## Sulfur transfer protein complex, TusD subunit (tusD) in Pseudomonas putida

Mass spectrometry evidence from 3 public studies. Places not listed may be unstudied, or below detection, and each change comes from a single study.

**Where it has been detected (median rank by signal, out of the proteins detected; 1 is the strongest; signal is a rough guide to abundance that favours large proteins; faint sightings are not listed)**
• cultured cells  rank 2000 of 3200 (2 studies, 1600 to 2300)

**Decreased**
• Pseudomonas putida KT2440 CRISPRi strains engineered for isoprenol production | CRISPRi PP_0368+PP_0528+PP_0812 vs control strain | quantified only in control (n=3)
• Pseudomonas putida KT2440 cells | 50 uM PQQ vs DMSO, start-phase culture | 1.6-fold (n=4)